**Mus musculus Mtres1 Mitochondrial transcription rescue factor 1**

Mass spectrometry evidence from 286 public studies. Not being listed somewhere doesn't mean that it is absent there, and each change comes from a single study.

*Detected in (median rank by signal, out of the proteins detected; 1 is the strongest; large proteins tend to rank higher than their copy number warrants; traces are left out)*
• cardiomyocytes; no. 820 of 5800 (2 studies, 620 to 1000)
• muscle-tendon junction; no. 660 of 3400 (1 study)
• left ventricle; no. 890 of 4800 (3 studies, 770 to 1000)
• cortical GFP-negative cells; no. 950 of 4700 (1 study)
• pluripotent stem cells; no. 1200 of 7000 (1 study)
• skeletal muscle fibers; no. 640 of 1800 (1 study)
• brown adipose tissue; no. 1200 of 4700 (8 studies, middle half 1000 to 1400)
• mini-oocytes; no. 1500 of 6000 (1 study)
• heart left ventricle; no. 1000 of 2900 (5 studies, 840 to 1400)
• kidney tubules; no. 1500 of 6100 (2 studies, 1400 to 1600)
• soleus muscle; no. 1500 of 4900 (4 studies, 720 to 2000)
• heart; no. 1400 of 3900 (28 studies, middle half 980 to 1700)
• skeletal muscle; no. 1400 of 3700 (11 studies, middle half 1300 to 1800)
• hypothalamus; no. 2000 of 7100 (3 studies, 2000 to 3500)
• sperm; no. 1500 of 3800 (2 studies, 1400 to 1500)
• astrocytes; no. 1900 of 6200 (1 study)
• heart infarct border zone; no. 1300 of 2900 (1 study)
• gastrocnemius muscle; no. 1700 of 4700 (2 studies, 1500 to 1900)
• neuroblastoma tumor; no. 2300 of 8200 (2 studies, 1300 to 3400)
• RAW264.7 cells; no. 1400 of 2800 (1 study)
• oocytes; no. 1600 of 3700 (1 study)
• tibialis anterior muscle; no. 1500 of 3000 (1 study)
• diaphragm; no. 2200 of 6100 (1 study)
• Neuro-2a cells; no. 2300 of 6900 (3 studies, 960 to 3200)
• renal proximal tubule cells; no. 1300 of 2000 (1 study)
• hepatoma cells; no. 2600 of 8600 (1 study)
• hepatocytes; no. 2400 of 6600 (3 studies, 720 to 4200)
• tendon; no. 1800 of 3600 (1 study)
• triceps brachii muscle; no. 1400 of 2000 (1 study)
• jejunum; no. 2600 of 7600 (2 studies, 2100 to 3200)
• primary hepatocytes; no. 2200 of 4900 (2 studies, 1000 to 3300)
• spinal cord; no. 2300 of 5400 (2 studies, 2100 to 2500)
• tenocytes; no. 2500 of 6200 (1 study)
• colon epithelium (Mus musculus with Citrobacter rodentium); no. 2500 of 6300 (1 study)
• adipose tissue; no. 2600 of 6500 (1 study)
• cortical neurons; no. 2500 of 6000 (3 studies, 2300 to 4700)
• morula; no. 2200 of 4300 (2 studies, 1200 to 3100)
• kidney; no. 2600 of 6200 (14 studies, middle half 2200 to 3400)
• Purkinje cells; no. 1800 of 2600 (1 study)
• cortical cultures (Mus musculus with Human alphaherpesvirus 1); no. 2200 of 4100 (1 study)
• full-grown oocytes; no. 2300 of 4200 (1 study)
• pancreas; no. 3000 of 7400 (2 studies, 2600 to 3400)
• lung fibroblasts; no. 3000 of 7100 (1 study)
• cortex; no. 2600 of 5400 (2 studies, 2300 to 2900)
• prefrontal cortex; no. 2900 of 6400 (1 study)
• cerebellum; no. 3000 of 6900 (3 studies, 2900 to 4600)
• cortical cultures; no. 2400 of 4200 (1 study)
• cerebral cortex; no. 3100 of 6900 (4 studies, 2900 to 4500)
• intestinal epithelial cells; no. 3200 of 7300 (1 study)
• forebrain; no. 3300 of 7600 (1 study)
• GT1-7 cells; no. 2300 of 3700 (1 study)
• lung adenocarcinoma cells; no. 2900 of 5500 (1 study)
• glomerulus; no. 3300 of 7400 (2 studies, 2900 to 3700)
• large intestine; no. 3300 of 7300 (1 study)
• forebrain excitatory neurons; no. 2700 of 4700 (1 study)
• peritoneal macrophages; no. 3300 of 6800 (1 study)
• liver; no. 2900 of 5500 (37 studies, middle half 2500 to 3500)
• epididymal white adipose tissue; no. 2800 of 4800 (1 study)
• cardiac outflow tract; no. 3200 of 6200 (1 study)
• colon epithelial cells; no. 3400 of 6800 (3 studies, 3100 to 4500)
• pancreatic islets; no. 3700 of 8500 (2 studies, 3300 to 4200)
• Y1 cells; no. 2400 of 3400 (1 study)
• BV-2 cells; no. 3400 of 7100 (2 studies, 3200 to 3700)
• brain; no. 3300 of 6600 (22 studies, middle half 3000 to 3900)
• hippocampus; no. 3200 of 6000 (11 studies, middle half 2800 to 4200)
• thoracic aorta; no. 3700 of 7900 (1 study)
• pancreatic cancer cells; no. 3500 of 7100 (1 study)
• muscle stem cells; no. 3200 of 5900 (2 studies, 2100 to 4300)
• colon; no. 4200 of 9400 (2 studies, 3500 to 4800)
• cancer-associated fibroblasts; no. 3200 of 5500 (1 study)
• embryonic stem cells; no. 3200 of 5700 (8 studies, middle half 2700 to 3800)
• subcutaneous adipose tissue; no. 4000 of 8700 (1 study)
• intestine; no. 3800 of 7800 (2 studies, 3500 to 4200)
• gonadal adipose tissue; no. 3500 of 6400 (1 study)
• microglia; no. 3600 of 6700 (4 studies, 1600 to 5600)
• thalamus; no. 4100 of 8800 (1 study)
• circle of Willis; no. 2800 of 4000 (1 study)
• ovary; no. 3700 of 6900 (2 studies, 3600 to 3800)
• late 1-cell embryo; no. 3300 of 5200 (2 studies, 3200 to 3300)
• late 2-cell embryo; no. 3300 of 5200 (2 studies, 3200 to 3300)
• podocytes; no. 3900 of 7400 (1 study)
• splenic red pulp macrophages; no. 3600 of 6400 (1 study)
• visceral adipose tissue; no. 4300 of 8700 (1 study)
• hematopoietic progenitor cells; no. 3800 of 6600 (1 study)
• bone marrow inflammatory monocytes; no. 3800 of 6700 (1 study)
• striatum; no. 3900 of 6700 (4 studies, 3000 to 4800)
• somites; no. 4200 of 7800 (1 study)
• brain endothelial cells; no. 3500 of 5500 (3 studies, 2700 to 4400)
• MII oocytes; no. 3500 of 5200 (2 studies, 3400 to 3500)
• spinal cord stem cell cultures; no. 4200 of 7700 (1 study)
• ML-1 cells; no. 4000 of 7000 (1 study)
• C2C12 cells; no. 4100 of 7200 (1 study)
• retina; no. 3800 of 6100 (2 studies, 3000 to 4500)
• fibroblasts; no. 4300 of 7900 (1 study)
• cultured microglia; no. 4100 of 7000 (1 study)
• small intestine; no. 3800 of 6000 (2 studies, 2800 to 4800)
• NIH-3T3 cells; no. 4100 of 6800 (3 studies, 2800 to 4300)
• testis; no. 4600 of 8400 (3 studies, 3600 to 5300)
• MH22a cells; no. 4000 of 6300 (1 study)
• nucleus accumbens; no. 3700 of 5400 (1 study)
• embryonic fibroblasts; no. 4300 of 6900 (9 studies, middle half 3100 to 4500)
• anterior presomitic mesoderm; no. 4500 of 7800 (1 study)
• stomach; no. 4500 of 7700 (3 studies, 3400 to 5700)
• spermatogonia; no. 4400 of 7300 (1 study)
• bone marrow-derived macrophages; no. 4700 of 8000 (2 studies, 4400 to 4900)
• subcutaneous white adipose tissue; no. 4400 of 7100 (2 studies, 3500 to 5300)
• MIN6 cells; no. 4800 of 8300 (1 study)
• dorsal root ganglion; no. 4700 of 7900 (3 studies, 3700 to 5000)
• mammary xenograft tumor (Homo sapiens with Mus musculus); no. 4800 of 8100 (1 study)
• posterior presomitic mesoderm; no. 4600 of 7400 (1 study)
• paw skin; no. 4600 of 6900 (2 studies, 4000 to 5100)
• hippocampal graft (Homo sapiens with Mus musculus); no. 4900 of 7600 (1 study)
• CD8+ T cells; no. 4900 of 7800 (2 studies, 4900 to 5000)
• hippocampal neurons; no. 5000 of 8000 (1 study)
• CD4+ T cells; no. 4900 of 7500 (2 studies, 4500 to 5300)
• lymph node T cells; no. 4800 of 7000 (1 study)
• sciatic nerve; no. 4700 of 6700 (2 studies, 4500 to 4900)
• glomeruli; no. 5700 of 9700 (1 study)
• gonadal white adipocytes; no. 5100 of 7600 (1 study)
• B16-F10 cells; no. 5000 of 7400 (1 study)
• lung; no. 5500 of 8800 (4 studies, 2600 to 5800)
• Hepa 1-6 cells; no. 5300 of 7800 (1 study)

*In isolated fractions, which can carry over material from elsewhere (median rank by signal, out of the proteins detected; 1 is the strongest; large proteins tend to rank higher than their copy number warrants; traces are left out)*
• heart, mitochondria; no. 340 of 2400 (2 studies, 270 to 410)
• brown adipocytes, mitochondria; no. 880 of 3200 (1 study)
• heart left ventricle, soluble fraction; no. 990 of 3800 (1 study)
• brown adipose tissue, mitochondria; no. 1100 of 4300 (1 study)
• hippocampus, synaptosomes; no. 1800 of 8100 (1 study)
• cerebral cortex, synaptosomes; no. 2100 of 8100 (1 study)

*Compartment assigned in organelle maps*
• mitochondrion; E14TG2a cells

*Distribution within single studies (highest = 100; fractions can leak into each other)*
• skeletal muscle 100, muscle-tendon junction 97, tendon 28
• BV-2 cells 100, microglia 56, cultured microglia 41
• kidney 100, brain 77, liver 55
• heart 100, kidney 48, skeletal muscle 39, liver 23, down to lung 9
• dorsal spinal cord 100, paw skin 49, sciatic nerve 41, dorsal root ganglion 40
• fractions of 4T1 cells: motile vesicles 100, blebbisomes 47, 2800 g pellet 18, large extracellular vesicles 4

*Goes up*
• TLR9 ligand added vs none, in wild-type B cells stimulated with anti-IgM and anti-CD40, in splenic CD23+ B cells from mice, purified and stimulated in vitro: 1.4-fold (n=4)
• TLR9 ligand added vs none, in Rock1 knockout B cells stimulated with anti-IgM and anti-CD40, in splenic CD23+ B cells from mice, purified and stimulated in vitro: 1.6-fold (n=4)
• anti-IgM + IL-4 (40 h) vs naive, in B cells purified from lymph nodes of adult C57BL/6 mice: 1.6-fold (n=3)
• 4 weeks vs 1 week of age, in brain of C57BL/6J mice: 1.6-fold (n=9)
• cold (6 °C) for 3 days vs thermoneutrality (30 °C), in crude mitochondrial fraction from brown adipose tissue of adult mice: 1.6-fold (n=3)
• cold (6 °C) for 7 days vs thermoneutrality (30 °C), in crude mitochondrial fraction from brown adipose tissue of adult mice: 2.3-fold (n=3)
• 12 weeks high-fat diet vs chow diet, in wild type, in brown adipose tissue of mice: 1.6-fold (n=4)
• CYLD-deficient vs wild-type, day 3 of reprogramming, in mouse embryonic fibroblasts and early iPSC colonies during reprogramming with Yamanaka factors: 1.9-fold (n=3)
• CYLD-deficient vs wild-type, day 4 of reprogramming, in mouse embryonic fibroblasts and early iPSC colonies during reprogramming with Yamanaka factors: 2-fold (n=3)
• day 3 vs day 0 of reprogramming, wild-type, in mouse embryonic fibroblasts and early iPSC colonies during reprogramming with Yamanaka factors: 2-fold (n=3)
• COX10 knockout vs wild type, in gastrocnemius muscle of adult male mice: 1.9-fold (n=3)
• Ssbp1 knockout vs control, in ultrapure mitochondria isolated from hearts of 17-week-old mice: 2.4-fold (n=5)
• Polrmt knockout vs control, in Percoll-purified mitochondria from hearts of mice: 1.5-fold (n=9)
• Tfam knockout vs control, in Percoll-purified mitochondria from hearts of mice: quantified only in Tfam KO (n=2)
• Mterf4 knockout vs control, in Percoll-purified mitochondria from hearts of mice: 1.8-fold (n=4)
• Lrpprc knockout vs control, in Percoll-purified mitochondria from hearts of mice: 2.1-fold (n=3)
• Twnk knockout vs control, in Percoll-purified mitochondria from hearts of mice: 1.6-fold (n=3)
• 4 weeks vs 1 week of age, in kidney of C57BL/6J mice: 2-fold (n=10)
• IMT vs vehicle, both on a chow diet, in liver tissue of adult male C57BL/6N mice on a chow diet: 1.6-fold (n=3)
• IMT vs vehicle, both on a high-fat diet, in liver tissue of adult male C57BL/6N mice on a high-fat diet: 1.6-fold (n=3)
• IMT vs vehicle, both on a chow diet, in ultrapure mitochondria isolated from liver of adult male C57BL/6N mice on a chow diet: 1.8-fold (n=3)
• IMT vs vehicle, both on a high-fat diet, in ultrapure mitochondria isolated from liver of adult male C57BL/6N mice on a high-fat diet: 1.7-fold (n=3)
• liver-specific Lonp1 knockout vs wild type, in liver of mice: 4-fold (n=3)
• 4F mini-oocytes (day 21) vs in vivo fully grown oocytes, in oocyte-like cells (mini-oocytes) induced in culture from mouse embryonic stem cells vs fully grown oocytes collected from ovaries of mice: 2.1-fold (n=3)
• 8F mini-oocytes (day 21) vs in vivo fully grown oocytes, in oocyte-like cells (mini-oocytes) induced in culture from mouse embryonic stem cells vs fully grown oocytes collected from ovaries of mice: 1.8-fold (n=3)
• zygotene vs leptotene spermatocytes, in sorted male germ cells from mouse testis: 1.7-fold (n=3)
• cold (5 °C) vs thermoneutral (30 °C), 3 weeks, in subcutaneous white adipose tissue of male C57BL/6J mice: 4.9-fold (n=5)

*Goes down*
• rapamycin vs no rapamycin, both with anti-IgM + anti-CD40 + IL-4, in primary B cells from mouse lymph nodes, activated in culture: quantified only in IgM+CD40+IL-4 (n=3)
• activated vs naive, in primary B cells from mouse lymph nodes: 3.3-fold (n=3)
• LPS and IL-4 (24 h) vs naive, in CD19+ B cells sorted from lymph nodes of adult C57BL/6 mice: 3-fold (n=3)
• Compound 27 Elovl1 inhibitor (5 days) vs vehicle, in cytoplasmic fraction of bone marrow cells from INR leukemic mice co-cultured with bone marrow endothelial cells: 1.5-fold (n=3)
• Compound 27 Elovl1 inhibitor (7 days) vs vehicle, in membrane fraction of bone marrow cells from INR leukemic mice co-cultured with bone marrow endothelial cells: 2.1-fold (n=3)
• wild-type C. rodentium-attached cells (6 dpi) vs uninfected, in EpCAM+ colonic epithelial cells sorted from distal colon of C57BL/6 mice: 1.5-fold (n=3)
• CRM12 C. rodentium-attached cells (6 dpi) vs uninfected, in EpCAM+ colonic epithelial cells sorted from distal colon of C57BL/6 mice: 1.3-fold (n=3)
• treated vs untreated, in distal colon of mice: 1.6-fold (n=8)
• 120 h vs 0 h, in mouse embryonic stem cell-derived gastruloids: quantified only in 0 h (n=3)
• medium from Atg7 knockout adipocytes vs medium from wild type adipocytes, both on high-fat diet, in medium conditioned for 24 h by gonadal white adipose tissue adipocytes from high-fat-diet-fed mice: 2-fold (n=4)
• Rbm20-R636Q homozygous (DCM) vs wild type, both given PBS, in hearts of mice: 1.3-fold (n=4)
• Rbm20 R636Q knock-in vs wild type, in NP-40 soluble fraction of left ventricles of 14-17 week old mice: 1.4-fold (n=6)
• ethanol vs untreated, in Bbs4 knockout cells, in mouse kidney medullary (KM) cells: quantified only in Bbs4 KO untreated (n=3)
• C26 tumour-bearing cachexia vs PBS control, both vehicle-treated, in liver of adult male CD2F1 mice: 1.9-fold (n=4)
• Pkp2 conditional knockout vs control, in right ventricle of mice: 1.3-fold (n=5)
• round spermatids vs late diplotene spermatocytes, in sorted male germ cells from mouse testis: 4.6-fold (n=3)

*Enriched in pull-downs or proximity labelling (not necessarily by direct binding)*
• tagged Ago2 pull-down vs untagged control, in anti-FLAG immunoprecipitates from mouse embryonic stem cells: quantified only in Ago2 bait (n=3)
• Tfam-FLAG vs wild-type anti-FLAG pull-down, high-salt buffer, in anti-FLAG pull-downs from crude mitochondria of heart of 13-week-old mice: quantified only in FLAG high salt (n=4)

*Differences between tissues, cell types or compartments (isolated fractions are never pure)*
• MoVes vs small EVs, in extracellular vesicles from mouse 4T1 breast cancer cells: quantified only in MoVes (n=3)
• MoVes vs large EVs, in extracellular vesicles from mouse 4T1 breast cancer cells: 22-fold higher (n=3)
• GFP-positive interneurons vs GFP-negative cells, both sham, in Mus musculus: 1.8-fold higher (n=6)
• dorsal spinal cord vs dorsal root ganglia, in Mus musculus: 2.3-fold higher (n=6)
• kidney vs liver, ZT7, in Mus musculus nuclear extract: 2-fold higher (n=3)
• liver vs brain, in Mus musculus: 1.4-fold lower (n=2)
• nucleus vs whole cell input, in mouse neural stem cells: 1.6-fold higher (n=4)
• nucleus vs cytosol, in mouse neural stem cells: 1.9-fold higher (n=4)
• tendon vs central muscle, in soleus muscle of mice, dissected into parts: 3.2-fold lower (n=4)
• tendon vs muscle-tendon junction, in soleus muscle of mice, dissected into parts: 3.6-fold lower (n=4)

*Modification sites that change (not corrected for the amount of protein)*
• S106 phosphorylation (Q9CQF4): dexamethasone vs untreated, both insulin-stimulated, in mouse 3T3-L1 adipocytes differentiated in culture: 1.9-fold higher (n=4)
• S106 phosphorylation (Q9CQF4): dexamethasone vs untreated, both unstimulated, in mouse 3T3-L1 adipocytes differentiated in culture: 2.5-fold higher (n=4)
• S106 phosphorylation (Q9CQF4): quizartinib (24 h) vs untreated, in mouse Ba/F3 cells expressing FLT3-ITD with the insertion in the juxtamembrane domain: 2-fold higher (n=4)
• S124 phosphorylation (Q9CQF4): dexamethasone vs untreated, both insulin-stimulated, in mouse 3T3-L1 adipocytes differentiated in culture: 1.7-fold higher (n=4)
• S124 phosphorylation (Q9CQF4): dexamethasone vs untreated, both unstimulated, in mouse 3T3-L1 adipocytes differentiated in culture: 2-fold higher (n=4)
• Y132 phosphotyrosine (Q9CQF4): Fgfr2 lacking exon 18 vs full-length Fgfr2, in mouse NMuMG mammary epithelial cells stably expressing the indicated construct: quantified only in Fgfr2-dE18 (n=3)